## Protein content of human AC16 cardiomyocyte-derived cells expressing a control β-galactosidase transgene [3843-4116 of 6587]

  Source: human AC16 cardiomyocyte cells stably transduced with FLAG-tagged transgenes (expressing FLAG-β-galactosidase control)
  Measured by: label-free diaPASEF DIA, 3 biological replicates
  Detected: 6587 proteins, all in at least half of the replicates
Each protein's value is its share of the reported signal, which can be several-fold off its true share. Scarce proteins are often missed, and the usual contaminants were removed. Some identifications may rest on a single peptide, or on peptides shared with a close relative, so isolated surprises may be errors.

BRD3 (Bromodomain-containing protein 3): 33 ppm; KIF22 (Kinesin-like protein KIF22): 33 ppm; RRM2B (Ribonucleoside-diphosphate reductase subunit M2 B): 33 ppm; WARS2 (Tryptophan--tRNA ligase, mitochondrial): 33 ppm; ZMAT2 (Zinc finger matrin-type protein 2): 33 ppm; PNKP (Bifunctional polynucleotide phosphatase/kinase): 33 ppm; DCAF8 (DDB1- and CUL4-associated factor 8): 33 ppm; MED17 (Mediator of RNA polymerase II transcription subunit 17): 33 ppm; CENPM (Centromere protein M): 33 ppm; ORC3 (Origin recognition complex subunit 3): 33 ppm; TXNDC15 (Thioredoxin domain-containing protein 15): 33 ppm; NKRF (NF-kappa-B-repressing factor): 33 ppm; SMAD5 (Mothers against decapentaplegic homolog 5): 33 ppm; GCSH (Glycine cleavage system H protein, mitochondrial): 33 ppm; RABAC1 (Prenylated Rab acceptor protein 1): 33 ppm; UHRF2 (E3 ubiquitin-protein ligase UHRF2): 33 ppm; TAPBP (Tapasin): 33 ppm; AFF4 (AF4/FMR2 family member 4): 33 ppm; NKAP (NF-kappa-B-activating protein): 33 ppm; PPP3CB (Serine/threonine-protein phosphatase 2B catalytic subunit beta isoform): 33 ppm.
ATF1 (Cyclic AMP-dependent transcription factor ATF-1): 33 ppm; TRMT2A (tRNA (uracil-5-)-methyltransferase homolog A): 33 ppm; WTAP (Pre-mRNA-splicing regulator WTAP): 33 ppm; TP53BP2 (Apoptosis-stimulating of p53 protein 2): 33 ppm; MPV17L2 (Mpv17-like protein 2): 33 ppm; ATP11C (Phospholipid-transporting ATPase IG): 33 ppm; DCP1A (mRNA-decapping enzyme 1A): 33 ppm; ERI3 (ERI1 exoribonuclease 3): 33 ppm; NSUN4 (5-cytosine rRNA methyltransferase NSUN4): 33 ppm; BMS1 (Ribosome biogenesis protein BMS1 homolog): 33 ppm; RPE (Ribulose-phosphate 3-epimerase): 33 ppm; UBE2B (Ubiquitin-conjugating enzyme E2 B): 33 ppm; TONSL (Tonsoku-like protein): 33 ppm; SMYD3 (Histone-lysine N-methyltransferase SMYD3): 33 ppm; GALNT1 (Polypeptide N-acetylgalactosaminyltransferase 1): 33 ppm; DPF2 (Zinc finger protein ubi-d4): 33 ppm; MSMO1 (Methylsterol monooxygenase 1): 33 ppm; BCKDK (Branched-chain alpha-ketoacid dehydrogenase kinase): 33 ppm; SLC25A36 (Solute carrier family 25 member 36): 33 ppm; LRRC20 (Leucine-rich repeat-containing protein 20): 33 ppm.
ZNF346 (Zinc finger protein 346): 33 ppm; COX20 (Cytochrome c oxidase assembly protein COX20, mitochondrial): 33 ppm; METTL16 (RNA N(6)-adenosine-methyltransferase METTL16): 33 ppm; RAB6C (Ras-related protein Rab-6C): 33 ppm; KLC4 (Kinesin light chain 4): 33 ppm; CDC45 (Cell division control protein 45 homolog): 33 ppm; CDK5RAP1 (Mitochondrial tRNA methylthiotransferase CDK5RAP1): 33 ppm; MINPP1 (Multiple inositol polyphosphate phosphatase 1): 33 ppm; MRPS33 (Small ribosomal subunit protein mS33): 32 ppm; NGDN (Neuroguidin): 32 ppm; LMO7 (LIM domain only protein 7): 32 ppm; SDC2 (Syndecan-2): 32 ppm; PKMYT1 (Membrane-associated tyrosine- and threonine-specific cdc2-inhibitory kinase): 32 ppm; SLX9 (Ribosome biogenesis protein SLX9 homolog): 32 ppm; DDX55 (ATP-dependent RNA helicase DDX55): 32 ppm; SLC4A2 (Anion exchange protein 2): 32 ppm; IAH1 (Isoamyl acetate-hydrolyzing esterase 1 homolog): 32 ppm; OTULIN (Ubiquitin thioesterase otulin): 32 ppm; ECT2 (Protein ECT2): 32 ppm; PPIP5K2 (Inositol hexakisphosphate and diphosphoinositol-pentakisphosphate kinase 2): 32 ppm.
MKLN1 (Muskelin): 32 ppm; REPS1 (RalBP1-associated Eps domain-containing protein 1): 32 ppm; SLC30A9 (Proton-coupled zinc antiporter SLC30A9, mitochondrial): 32 ppm; TTK (Dual specificity protein kinase TTK): 32 ppm; CDYL (Chromodomain Y-like protein): 32 ppm; DNASE2 (Deoxyribonuclease-2-alpha): 32 ppm; GPT2 (Alanine aminotransferase 2): 32 ppm; CORO7 (Coronin-7): 32 ppm; PAXBP1 (PAX3- and PAX7-binding protein 1): 32 ppm; CCDC9 (Coiled-coil domain-containing protein 9): 32 ppm; LAMTOR4 (Ragulator complex protein LAMTOR4): 32 ppm; PIK3R2 (Phosphatidylinositol 3-kinase regulatory subunit beta): 32 ppm; CHD3 (Chromodomain-helicase-DNA-binding protein 3): 32 ppm; UBE2G2 (Ubiquitin-conjugating enzyme E2 G2): 32 ppm; UFSP2 (Ufm1-specific protease 2): 32 ppm; SPTY2D1 (Protein SPT2 homolog): 32 ppm; VPS11 (Vacuolar protein sorting-associated protein 11 homolog): 32 ppm; SYF2 (Pre-mRNA-splicing factor SYF2): 32 ppm; MIS12 (Protein MIS12 homolog): 32 ppm; CCNT1 (Cyclin-T1): 32 ppm.
CUX1 (Homeobox protein cut-like 1): 32 ppm; CHMP4A (Charged multivesicular body protein 4a): 32 ppm; DHX57 (Putative ATP-dependent RNA helicase DHX57): 32 ppm; TANGO6 (Transport and Golgi organization protein 6 homolog): 32 ppm; B3GAT3 (Galactosylgalactosylxylosylprotein 3-beta-glucuronosyltransferase 3): 32 ppm; EEF1A2 (Elongation factor 1-alpha 2): 32 ppm; NOC2L (Nucleolar complex protein 2 homolog): 32 ppm; POLA2 (DNA polymerase alpha subunit B): 32 ppm; CLN6 (Ceroid-lipofuscinosis neuronal protein 6): 32 ppm; PTPRF (Receptor-type tyrosine-protein phosphatase F): 32 ppm; METTL13 (eEF1A lysine and N-terminal methyltransferase): 32 ppm; MALT1 (Mucosa-associated lymphoid tissue lymphoma translocation protein 1): 32 ppm; HAUS4 (HAUS augmin-like complex subunit 4): 32 ppm; NFIB (Nuclear factor 1 B-type): 32 ppm; ANAPC1 (Anaphase-promoting complex subunit 1): 32 ppm; IBA57 (Iron-sulfur cluster assembly factor IBA57, mitochondrial): 32 ppm; TRMT1L (tRNA (guanine(27)-N(2))-dimethyltransferase): 31 ppm; NDUFAF1 (Complex I intermediate-associated protein 30, mitochondrial): 31 ppm; APAF1 (Apoptotic protease-activating factor 1): 31 ppm; PEX5 (Peroxisomal targeting signal 1 receptor): 31 ppm.
CNOT11 (CCR4-NOT transcription complex subunit 11): 31 ppm; WIZ (Protein Wiz): 31 ppm; SORBS3 (Vinexin): 31 ppm; AMZ2 (Archaemetzincin-2): 31 ppm; MAPKAPK2 (MAP kinase-activated protein kinase 2): 31 ppm; HSPA12A (Heat shock 70 kDa protein 12A): 31 ppm; MT-ND5 (NADH-ubiquinone oxidoreductase chain 5): 31 ppm; RNF214 (RING finger protein 214): 31 ppm; GFER (FAD-linked sulfhydryl oxidase ALR): 31 ppm; NSA2 (Ribosome biogenesis protein NSA2 homolog): 31 ppm; GFM2 (Ribosome-releasing factor 2, mitochondrial): 31 ppm; EHHADH (Peroxisomal bifunctional enzyme): 31 ppm; VAV2 (Guanine nucleotide exchange factor VAV2): 31 ppm; FCHO2 (F-BAR domain only protein 2): 31 ppm; AGPAT5 (1-acyl-sn-glycerol-3-phosphate acyltransferase epsilon): 31 ppm; TDP2 (Tyrosyl-DNA phosphodiesterase 2): 31 ppm; BUD13 (BUD13 homolog): 31 ppm; CALCOCO2 (Calcium-binding and coiled-coil domain-containing protein 2): 31 ppm; SLC44A2 (Choline transporter-like protein 2): 31 ppm; PI4KB (Phosphatidylinositol 4-kinase beta): 31 ppm.
MAD2L2 (Mitotic spindle assembly checkpoint protein MAD2B): 31 ppm; BRD2 (Bromodomain-containing protein 2): 31 ppm; VPS33B (Vacuolar protein sorting-associated protein 33B): 31 ppm; VPS13C (Intermembrane lipid transfer protein VPS13C): 31 ppm; WDR55 (WD repeat-containing protein 55): 31 ppm; NKTR (NK-tumor recognition protein): 31 ppm; SUZ12 (Polycomb protein SUZ12): 31 ppm; NLE1 (Notchless protein homolog 1): 31 ppm; KIF3B (Kinesin-like protein KIF3B): 31 ppm; RABGGTA (Geranylgeranyl transferase type-2 subunit alpha): 31 ppm; RBM15 (RNA-binding protein 15): 31 ppm; PRCC (Proline-rich protein PRCC): 31 ppm; DNAJC21 (DnaJ homolog subfamily C member 21): 31 ppm; MED28 (Mediator of RNA polymerase II transcription subunit 28): 31 ppm; MSH3 (DNA mismatch repair protein Msh3): 31 ppm; VPS35L (VPS35 endosomal protein-sorting factor-like): 31 ppm; DSN1 (Kinetochore-associated protein DSN1 homolog): 31 ppm; ORC2 (Origin recognition complex subunit 2): 31 ppm; KIF14 (Kinesin-like protein KIF14): 31 ppm; MFN1 (Mitofusin-1): 31 ppm.
QTRT2 (Queuine tRNA-ribosyltransferase accessory subunit 2): 31 ppm; PTPN9 (Tyrosine-protein phosphatase non-receptor type 9): 31 ppm; THAP11 (THAP domain-containing protein 11): 31 ppm; ATXN3 (Ataxin-3): 31 ppm; RPAP1 (RNA polymerase II-associated protein 1): 30 ppm; AFDN (Afadin): 30 ppm; RILPL1 (RILP-like protein 1): 30 ppm; B4GALT1 (Beta-1,4-galactosyltransferase 1): 30 ppm; COG8 (Conserved oligomeric Golgi complex subunit 8): 30 ppm; PDCD2 (Programmed cell death protein 2): 30 ppm; PRUNE1 (Exopolyphosphatase PRUNE1): 30 ppm; WDR48 (WD repeat-containing protein 48): 30 ppm; UTP4 (U3 small nucleolar RNA-associated protein 4 homolog): 30 ppm; TARBP2 (RISC-loading complex subunit TARBP2): 30 ppm; KIF20A (Kinesin-like protein KIF20A): 30 ppm; COQ7 (NADPH-dependent 3-demethoxyubiquinone 3-hydroxylase, mitochondrial): 30 ppm; LRBA (Lipopolysaccharide-responsive and beige-like anchor protein): 30 ppm; TRIM56 (E3 ubiquitin-protein ligase TRIM56): 30 ppm; ZNF24 (Zinc finger protein 24): 30 ppm; MTMR1 (Phosphatidylinositol-3-phosphate phosphatase MTMR1): 30 ppm.
NHP2 (H/ACA ribonucleoprotein complex subunit 2): 30 ppm; MTFR1 (Mitochondrial fission regulator 1): 30 ppm; CIAO3 (Cytosolic iron-sulfur assembly component 3): 30 ppm; BRD8 (Bromodomain-containing protein 8): 30 ppm; POLB (DNA polymerase beta): 30 ppm; BABAM2 (BRISC and BRCA1-A complex member 2): 30 ppm; TMED8 (Protein TMED8): 30 ppm; MAFF (Transcription factor MafF): 30 ppm; INTS1 (Integrator complex subunit 1): 30 ppm; CAMK1 (Calcium/calmodulin-dependent protein kinase type 1): 30 ppm; TBPL1 (TATA box-binding protein-like 1): 30 ppm; EIF1B (Eukaryotic translation initiation factor 1b): 30 ppm; SPRYD7 (SPRY domain-containing protein 7): 30 ppm; CHEK2 (Serine/threonine-protein kinase Chk2): 30 ppm; IKBKB (Inhibitor of nuclear factor kappa-B kinase subunit beta): 30 ppm; ATPAF1 (ATP synthase mitochondrial F1 complex assembly factor 1): 30 ppm; NT5DC2 (5'-nucleotidase domain-containing protein 2): 30 ppm; SLC35A2 (UDP-galactose translocator): 30 ppm; MTIF2 (Translation initiation factor IF-2, mitochondrial): 30 ppm; MICU1 (Calcium uptake protein 1, mitochondrial): 30 ppm.
TAF2 (Transcription initiation factor TFIID subunit 2): 30 ppm; NFKB2 (Nuclear factor NF-kappa-B p100 subunit): 30 ppm; TSSC4 (U5 small nuclear ribonucleoprotein TSSC4): 30 ppm; SF3B5 (Splicing factor 3B subunit 5): 30 ppm; RLIG1 (RNA ligase 1): 30 ppm; POP4 (Ribonuclease P protein subunit p29): 30 ppm; DIP2B (Disco-interacting protein 2 homolog B): 30 ppm; ATF6B (Cyclic AMP-dependent transcription factor ATF-6 beta): 30 ppm; ORC4 (Origin recognition complex subunit 4): 30 ppm; MED24 (Mediator of RNA polymerase II transcription subunit 24): 30 ppm; HEBP2 (Heme-binding protein 2): 30 ppm; FASTKD5 (FAST kinase domain-containing protein 5, mitochondrial): 30 ppm; ARID4B (AT-rich interactive domain-containing protein 4B): 30 ppm; PHKA1 (Phosphorylase b kinase regulatory subunit alpha, skeletal muscle isoform): 30 ppm; POLG (DNA polymerase subunit gamma-1): 30 ppm; NOL12 (Nucleolar protein 12): 30 ppm; ERCC1 (DNA excision repair protein ERCC-1): 30 ppm; GEMIN7 (Gem-associated protein 7): 30 ppm; ACADSB (Short/branched chain specific acyl-CoA dehydrogenase, mitochondrial): 30 ppm; POLR2L (DNA-directed RNA polymerases I, II, and III subunit RPABC5): 30 ppm.
BTBD2 (BTB/POZ domain-containing protein 2): 30 ppm; TMEM223 (Transmembrane protein 223): 30 ppm; KIF1A (Kinesin-like protein KIF1A): 30 ppm; RBIS (Ribosomal biogenesis factor): 30 ppm; OSBPL6 (Oxysterol-binding protein-related protein 6): 29 ppm; TAF6L (TAF6-like RNA polymerase II p300/CBP-associated factor-associated factor 65 kDa subunit 6L): 29 ppm; RAF1 (RAF proto-oncogene serine/threonine-protein kinase): 29 ppm; ISCA1 (Iron-sulfur cluster assembly 1 homolog, mitochondrial): 29 ppm; RAB11FIP1 (Rab11 family-interacting protein 1): 29 ppm; OCC1 (Overexpressed in colon carcinoma 1 protein): 29 ppm; SLTM (SAFB-like transcription modulator): 29 ppm; UCK1 (Uridine-cytidine kinase 1): 29 ppm; CHEK1 (Serine/threonine-protein kinase Chk1): 29 ppm; EXD2 (Exonuclease 3'-5' domain-containing protein 2): 29 ppm; DHX40 (Probable ATP-dependent RNA helicase DHX40): 29 ppm; GTF2H2C (General transcription factor IIH subunit 2-like protein): 29 ppm; METTL9 (Protein-L-histidine N-pros-methyltransferase): 29 ppm; ITGA4 (Integrin alpha-4): 29 ppm; MED25 (Mediator of RNA polymerase II transcription subunit 25): 29 ppm; KLHDC4 (Kelch domain-containing protein 4): 29 ppm.
ERI1 (3'-5' exoribonuclease 1): 29 ppm; MAX (Protein max): 29 ppm; RTL8C (Retrotransposon Gag-like protein 8C): 29 ppm; TAF12 (Transcription initiation factor TFIID subunit 12): 29 ppm; VPS13A (Intermembrane lipid transfer protein VPS13A): 29 ppm; FRYL (Protein furry homolog-like): 29 ppm; CRELD2 (Protein disulfide isomerase CRELD2): 29 ppm; RPL7L1 (Ribosomal protein uL30-like): 29 ppm; MT-CO3 (Cytochrome c oxidase subunit 3): 29 ppm; PREPL (Prolyl endopeptidase-like): 29 ppm; CKAP2L (Cytoskeleton-associated protein 2-like): 29 ppm; LONP2 (Lon protease homolog 2, peroxisomal): 29 ppm; INPPL1 (Phosphatidylinositol 3,4,5-trisphosphate 5-phosphatase 2): 29 ppm; MEMO1 (Protein MEMO1): 29 ppm; ERAP2 (Endoplasmic reticulum aminopeptidase 2): 29 ppm; TRMT11 (tRNA (guanine(10)-N(2))-methyltransferase TRMT11): 29 ppm; TMEM179B (Transmembrane protein 179B): 29 ppm; TBC1D17 (TBC1 domain family member 17): 29 ppm; AHNAK2 (Protein AHNAK2): 29 ppm; FNBP1L (Formin-binding protein 1-like): 29 ppm.
APOE (Apolipoprotein E): 29 ppm; AKAP8L (A-kinase anchor protein 8-like): 29 ppm; TRIP11 (Thyroid receptor-interacting protein 11): 29 ppm; FANCD2 (Fanconi anemia group D2 protein): 29 ppm; TBC1D4 (TBC1 domain family member 4): 29 ppm; CLP1 (Polyribonucleotide 5'-hydroxyl-kinase Clp1): 29 ppm; RNF213 (E3 ubiquitin-protein ligase RNF213): 29 ppm; YTHDC2 (3'-5' RNA helicase YTHDC2): 29 ppm; MB21D2 (Nucleotidyltransferase MB21D2): 29 ppm; TMEM259 (Membralin): 29 ppm; DPP7 (Dipeptidyl peptidase 2): 29 ppm; CNOT4 (CCR4-NOT transcription complex subunit 4): 29 ppm; TXLNG (Gamma-taxilin): 29 ppm; SCO1 (Protein SCO1 homolog, mitochondrial): 29 ppm; VPS18 (Vacuolar protein sorting-associated protein 18 homolog): 29 ppm; RAB2B (Ras-related protein Rab-2B): 29 ppm; MAP3K7 (Mitogen-activated protein kinase kinase kinase 7): 29 ppm; CRABP2 (Cellular retinoic acid-binding protein 2): 29 ppm; LPCAT4 (Lysophospholipid acyltransferase LPCAT4): 29 ppm; CSTF2T (Cleavage stimulation factor subunit 2 tau variant): 29 ppm.
RHOC (Rho-related GTP-binding protein RhoC): 29 ppm; AEBP2 (Zinc finger protein AEBP2): 29 ppm; IRF2BPL (Probable E3 ubiquitin-protein ligase IRF2BPL): 29 ppm; HACL1 (2-hydroxyacyl-CoA lyase 1): 29 ppm; KCTD10 (BTB/POZ domain-containing adapter for CUL3-mediated RhoA degradation protein 3): 28 ppm; RAP2C (Ras-related protein Rap-2c): 28 ppm; COMMD3 (COMM domain-containing protein 3): 28 ppm; STX10 (Syntaxin-10): 28 ppm; TMA16 (Translation machinery-associated protein 16): 28 ppm; AKAP8 (A-kinase anchor protein 8): 28 ppm; SRBD1 (S1 RNA-binding domain-containing protein 1): 28 ppm; STEEP1 (STING ER exit protein): 28 ppm; ASB6 (Ankyrin repeat and SOCS box protein 6): 28 ppm; NSMCE1 (Non-structural maintenance of chromosomes element 1 homolog): 28 ppm.